Bos taurus ACO2, Aconitate hydratase, mitochondrial [P20004]

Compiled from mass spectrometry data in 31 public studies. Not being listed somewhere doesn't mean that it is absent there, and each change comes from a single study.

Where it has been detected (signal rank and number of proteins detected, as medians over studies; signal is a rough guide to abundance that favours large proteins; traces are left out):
• kidney [rank 25 of 5200 (1 study)]
• 4-6 cell embryo [rank 43 of 1600 (1 study)]
• arcuate nucleus [rank 72 of 4300 (1 study)]
• embryo [rank 58 of 1700 (1 study)]
• 8-12 cell embryo [rank 57 of 1600 (1 study)]
• cerebral cortex [rank 52 of 1200 (1 study)]
• anterior pituitary [rank 110 of 3800 (1 study)]
• cumulus cells [rank 90 of 2100 (1 study)]
• MDBK cells [rank 120 of 3100 (1 study)]
• MDBK cells (Bos taurus with Caprine alphaherpesvirus 1) [rank 120 of 3100 (1 study)]
• testis [rank 150 of 4400 (1 study)]
• granulosa cells [rank 170 of 4100 (1 study)]
• sperm [rank 110 of 1700 (3 studies, 110 to 140)]
• blastocyst [rank 130 of 2200 (2 studies, 61 to 200)]
• rumen epithelium [rank 160 of 3000 (1 study)]
• longissimus thoracis muscle [rank 86 of 600 (1 study)]
• submandibular gland [rank 200 of 3100 (1 study)]
• corpus luteum [rank 160 of 1700 (1 study)]
• skeletal muscle [rank 98 of 580 (2 studies, 88 to 110)]
• oocytes [rank 120 of 700 (2 studies, 81 to 150)]
• endometrial epithelial cells [rank 300 of 1700 (1 study)]
• rumen wall [rank 200 of 560 (1 study)]
• myoblasts [rank 610 of 4800 (1 study)]
• liver [rank 240 of 720 (1 study)]
• milk somatic cells [rank 600 of 1500 (1 study)]
• Brie cheese (microbial community with Bos taurus) [rank 790 of 1400 (1 study)]

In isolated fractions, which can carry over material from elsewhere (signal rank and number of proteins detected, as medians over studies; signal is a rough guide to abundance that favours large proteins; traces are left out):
• heart, mitochondria [rank 30 of 3500 (1 study)]
• rod outer segments, membranes [rank 210 of 2900 (1 study)]
• retinal rod outer segment discs, membranes [rank 120 of 380 (1 study)]
• endometrium, decellularized extracellular matrix [rank 460 of 1900 (1 study)]
• oviduct, decellularized extracellular matrix [rank 540 of 2500 (1 study)]
• ovarian medulla, decellularized extracellular matrix [rank 630 of 2200 (1 study)]

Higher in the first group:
• corpus luteum of German Fleckvieh dairy cows | estrous cycle day 8-12 vs day 5-7 | 1.6x (n=8)